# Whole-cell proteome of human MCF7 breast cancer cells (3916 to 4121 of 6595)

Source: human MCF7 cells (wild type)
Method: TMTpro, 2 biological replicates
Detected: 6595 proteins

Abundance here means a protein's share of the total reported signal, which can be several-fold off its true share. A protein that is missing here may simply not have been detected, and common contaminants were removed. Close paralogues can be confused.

rank,gene,protein_name,amount (ppm)
3916,GTF2A1,Transcription initiation factor IIA subunit 1,46
3917,C1D,Nuclear nucleic acid-binding protein C1D,46
3918,SUZ12,Polycomb protein SUZ12,46
3919,TLCD1,TLC domain-containing protein 1,46
3920,EMC7,Endoplasmic reticulum membrane protein complex subunit 7,46
3921,MTMR1,Phosphatidylinositol-3-phosphate phosphatase MTMR1,46
3922,THAP12,52 kDa repressor of the inhibitor of the protein kinase,46
3923,PPIL1,Peptidyl-prolyl cis-trans isomerase-like 1,46
3924,PPM1D,Protein phosphatase 1D,46
3925,CBFB,Core-binding factor subunit beta,46
3926,HACL1,2-hydroxyacyl-CoA lyase 1,46
3927,YTHDC1,YTH domain-containing protein 1,46
3928,MOSPD2,Motile sperm domain-containing protein 2,46
3929,FOXP1,Forkhead box protein P1,46
3930,LRRC8E,Volume-regulated anion channel subunit LRRC8E,46
3931,FN3KRP,Ketosamine-3-kinase,46
3932,FAM111A,Serine protease FAM111A,46
3933,PHC2,Polyhomeotic-like protein 2,46
3934,ITPR1,"Inositol 1,4,5-trisphosphate-gated calcium channel ITPR1",46
3935,ATG12,Ubiquitin-like protein ATG12,46
3936,RPS28,Small ribosomal subunit protein eS28,46
3937,SNAPIN,SNARE-associated protein Snapin,46
3938,POLR2L,"DNA-directed RNA polymerases I, II, and III subunit RPABC5",46
3939,EXOSC6,Exosome complex component MTR3,46
3940,PRMT6,Protein arginine N-methyltransferase 6,46
3941,SEC61A1,Protein transport protein Sec61 subunit alpha isoform 1,46
3942,LRRC41,Leucine-rich repeat-containing protein 41,46
3943,DIS3L2,DIS3-like exonuclease 2,46
3944,INTS9,Integrator complex subunit 9,46
3945,SMYD2,N-lysine methyltransferase SMYD2,46
3946,MTRES1,Mitochondrial transcription rescue factor 1,46
3947,SRPK1,SRSF protein kinase 1,45
3948,SURF1,Surfeit locus protein 1,45
3949,TXNDC9,Thioredoxin domain-containing protein 9,45
3950,SLU7,Pre-mRNA-splicing factor SLU7,45
3951,RBM33,RNA-binding protein 33,45
3952,NPM3,Nucleoplasmin-3,45
3953,TAF1,Transcription initiation factor TFIID subunit 1,45
3954,GPATCH8,G patch domain-containing protein 8,45
3955,UBAP2,Ubiquitin-associated protein 2,45
3956,PFKFB2,"6-phosphofructo-2-kinase/fructose-2,6-bisphosphatase 2",45
3957,RMI1,RecQ-mediated genome instability protein 1,45
3958,MAP4K3,Mitogen-activated protein kinase kinase kinase kinase 3,45
3959,XRCC4,DNA repair protein XRCC4,45
3960,FEM1B,Protein fem-1 homolog B,45
3961,CHD2,Chromodomain-helicase-DNA-binding protein 2,45
3962,PEX13,Peroxisomal membrane protein PEX13,45
3963,BCL10,B-cell lymphoma/leukemia 10,45
3964,PXN,Paxillin,45
3965,RABGAP1L,Rab GTPase-activating protein 1-like,45
3966,NPRL3,GATOR1 complex protein NPRL3,45
3967,CTSC,Dipeptidyl peptidase 1,45
3968,PDE4DIP,Myomegalin,45
3969,CNOT7,CCR4-NOT transcription complex subunit 7,45
3970,SEC61B,Protein transport protein Sec61 subunit beta,45
3971,GOLM2,Protein GOLM2,45
3972,TRAPPC6B,Trafficking protein particle complex subunit 6B,45
3973,PMVK,Phosphomevalonate kinase,45
3974,SIN3B,Paired amphipathic helix protein Sin3b,45
3975,CTBP2,C-terminal-binding protein 2,45
3976,SCAMP1,Secretory carrier-associated membrane protein 1,45
3977,NUB1,NEDD8 ultimate buster 1,45
3978,IREB2,Iron-responsive element-binding protein 2,45
3979,RAB31,Ras-related protein Rab-31,45
3980,ACTR1B,Beta-centractin,44
3981,HSPA13,Heat shock 70 kDa protein 13,44
3982,SAMHD1,Deoxynucleoside triphosphate triphosphohydrolase SAMHD1,44
3983,RIGI,Antiviral innate immune response receptor RIG-I,44
3984,ATP5ME,"ATP synthase F(0) complex subunit e, mitochondrial",44
3985,SNX11,Sorting nexin-11,44
3986,LHPP,Phospholysine phosphohistidine inorganic pyrophosphate phosphatase,44
3987,MTARC1,Mitochondrial amidoxime-reducing component 1,44
3988,NDUFAF1,"Complex I intermediate-associated protein 30, mitochondrial",44
3989,FIBP,Acidic fibroblast growth factor intracellular-binding protein,44
3990,NEBL,Nebulette,44
3991,CAMKK2,Calcium/calmodulin-dependent protein kinase kinase 2,44
3992,RIOX2,Ribosomal oxygenase 2,44
3993,PALM3,Paralemmin-3,44
3994,RBM6,RNA-binding protein 6,44
3995,NOB1,RNA-binding protein NOB1,44
3996,ANKS1A,Ankyrin repeat and SAM domain-containing protein 1A,44
3997,IRF2BP2,Interferon regulatory factor 2-binding protein 2,44
3998,PHAX,Phosphorylated adapter RNA export protein,44
3999,KNOP1,Lysine-rich nucleolar protein 1,44
4000,TANC1,Protein TANC1,44
4001,FDX2,"Ferredoxin-2, mitochondrial",44
4002,H2AC25,Histone H2A type 3,44
4003,METTL15,12S rRNA N(4)-cytidine methyltransferase METTL15,44
4004,OCLN,Occludin,44
4005,COQ3,"Ubiquinone biosynthesis O-methyltransferase, mitochondrial",44
4006,PAM16,Mitochondrial import inner membrane translocase subunit TIM16,44
4007,HPF1,Histone PARylation factor 1,44
4008,TERF2,Telomeric repeat-binding factor 2,44
4009,SLC5A6,Sodium-dependent multivitamin transporter,44
4010,MEAF6,Chromatin modification-related protein MEAF6,44
4011,TTC33,Tetratricopeptide repeat protein 33,44
4012,BUD31,Protein BUD31 homolog,44
4013,GUF1,"Translation factor GUF1, mitochondrial",44
4014,CCNK,Cyclin-K,44
4015,PTMA,Prothymosin alpha,44
4016,WDR37,WD repeat-containing protein 37,43
4017,ZNF131,Zinc finger protein 131,43
4018,RAB20,Ras-related protein Rab-20,43
4019,CHMP4A,Charged multivesicular body protein 4a,43
4020,AP3S1,AP-3 complex subunit sigma-1,43
4021,FAM8A1,Protein FAM8A1,43
4022,NDUFAF4,NADH dehydrogenase [ubiquinone] 1 alpha subcomplex assembly factor 4,43
4023,RRP15,RRP15-like protein,43
4024,WDR47,WD repeat-containing protein 47,43
4025,HDHD3,Haloacid dehalogenase-like hydrolase domain-containing protein 3,43
4026,FCSK,L-fucose kinase,43
4027,GTF2H4,General transcription factor IIH subunit 4,43
4028,UBXN6,UBX domain-containing protein 6,43
4029,PRPF39,Pre-mRNA-processing factor 39,43
4030,EPHX2,Bifunctional epoxide hydrolase 2,43
4031,CXXC5,CXXC-type zinc finger protein 5,43
4032,UBE2J1,Ubiquitin-conjugating enzyme E2 J1,43
4033,TRMT1,tRNA (guanine(26)-N(2))-dimethyltransferase,43
4034,AGMAT,"Guanidino acid hydrolase, mitochondrial",43
4035,SP2,Transcription factor Sp2,43
4036,TOR1B,Torsin-1B,43
4037,PRKCZ,Protein kinase C zeta type,43
4038,LCMT2,tRNA wybutosine-synthesizing protein 4,43
4039,RPS6KA4,Ribosomal protein S6 kinase alpha-4,43
4040,POGK,Pogo transposable element with KRAB domain,43
4041,RNF2,E3 ubiquitin-protein ligase RING2,43
4042,WWC3,Protein WWC3,43
4043,MRPS16,Small ribosomal subunit protein bS16m,43
4044,VASN,Vasorin,43
4045,LIN7A,Protein lin-7 homolog A,43
4046,PPIP5K2,Inositol hexakisphosphate and diphosphoinositol-pentakisphosphate kinase 2,43
4047,BAZ2A,Bromodomain adjacent to zinc finger domain protein 2A,43
4048,PDSS2,All trans-polyprenyl-diphosphate synthase PDSS2,42
4049,TRAF4,TNF receptor-associated factor 4,42
4050,TYSND1,Peroxisomal leader peptide-processing protease,42
4051,ISY1,Pre-mRNA-splicing factor ISY1 homolog,42
4052,TUSC2,Tumor suppressor candidate 2,42
4053,STOM,Stomatin,42
4054,HS1BP3,HCLS1-binding protein 3,42
4055,PLBD2,Putative phospholipase B-like 2,42
4056,NUSAP1,Nucleolar and spindle-associated protein 1,42
4057,SYNRG,Synergin gamma,42
4058,NSMCE3,Non-structural maintenance of chromosomes element 3 homolog,42
4059,ZNF706,Zinc finger protein 706,42
4060,NDUFA13,NADH dehydrogenase [ubiquinone] 1 alpha subcomplex subunit 13,42
4061,DCAF6,DDB1- and CUL4-associated factor 6,42
4062,QKI,KH domain-containing RNA-binding protein QKI,42
4063,EIF1AD,Probable RNA-binding protein EIF1AD,42
4064,PLEKHA7,Pleckstrin homology domain-containing family A member 7,42
4065,SLC49A4,Solute carrier family 49 member 4,42
4066,AFAP1,Actin filament-associated protein 1,42
4067,MT-ND1,NADH-ubiquinone oxidoreductase chain 1,42
4068,ATG2B,Autophagy-related protein 2 homolog B,42
4069,APOL2,Apolipoprotein L2,42
4070,SYPL1,Synaptophysin-like protein 1,42
4071,SAP130,Histone deacetylase complex subunit SAP130,42
4072,MRPL51,Large ribosomal subunit protein mL51,42
4073,TMA7,Translation machinery-associated protein 7,42
4074,SDHC,"Succinate dehydrogenase cytochrome b560 subunit, mitochondrial",42
4075,STEAP3,Metalloreductase STEAP3,42
4076,PIGO,"GPI ethanolamine phosphate transferase 3, catalytic subunit",42
4077,BRCC3,Lys-63-specific deubiquitinase BRCC36,42
4078,PPP1R13B,Apoptosis-stimulating of p53 protein 1,42
4079,ESRP2,Epithelial splicing regulatory protein 2,42
4080,VPS8,Vacuolar protein sorting-associated protein 8 homolog,42
4081,WASF1,Actin-binding protein WASF1,41
4082,ZNF346,Zinc finger protein 346,41
4083,TMEM222,Transmembrane protein 222,41
4084,IFIT5,Interferon-induced protein with tetratricopeptide repeats 5,41
4085,MRPL43,Large ribosomal subunit protein mL43,41
4086,PLPBP,Pyridoxal phosphate homeostasis protein,41
4087,GUK1,Guanylate kinase,41
4088,CACTIN,Splicing factor Cactin,41
4089,MAP2,Microtubule-associated protein 2,41
4090,SMG6,Telomerase-binding protein EST1A,41
4091,RARA,Retinoic acid receptor alpha,41
4092,MBNL1,Muscleblind-like protein 1,41
4093,TNS3,Tensin-3,41
4094,AGFG1,Arf-GAP domain and FG repeat-containing protein 1,41
4095,MRPL27,Large ribosomal subunit protein bL27m,41
4096,ERCC4,DNA repair endonuclease XPF,41
4097,POLR2H,"DNA-directed RNA polymerases I, II, and III subunit RPABC3",41
4098,TCEA3,Transcription elongation factor A protein 3,41
4099,SPOUT1,28S rRNA (uridine-N(3))-methyltransferase,41
4100,TTF1,Transcription termination factor 1,41
4101,MICALL1,MICAL-like protein 1,41
4102,EMSY,BRCA2-interacting transcriptional repressor EMSY,41
4103,ZC3H7A,Zinc finger CCCH domain-containing protein 7A,41
4104,SPG7,Mitochondrial inner membrane m-AAA protease component paraplegin,41
4105,PRPS1,Ribose-phosphate pyrophosphokinase 1,41
4106,EEF2K,Eukaryotic elongation factor 2 kinase,41
4107,PHKA2,"Phosphorylase b kinase regulatory subunit alpha, liver isoform",41
4108,TMEM147,BOS complex subunit TMEM147,41
4109,WIZ,Protein Wiz,41
4110,CELF1,CUGBP Elav-like family member 1,41
4111,TAP1,Antigen peptide transporter 1,41
4112,AK6,Adenylate kinase isoenzyme 6,41
4113,BCL2L13,Bcl-2-like protein 13,41
4114,PEPD,Xaa-Pro dipeptidase,41
4115,SGSM3,Small G protein signaling modulator 3,41
4116,CENPB,Major centromere autoantigen B,41
4117,EMD,Emerin,41
4118,CENPN,Centromere protein N,40
4119,RAP1A,Ras-related protein Rap-1A,40
4120,ESCO2,N-acetyltransferase ESCO2,40
4121,DPP8,Dipeptidyl peptidase 8,40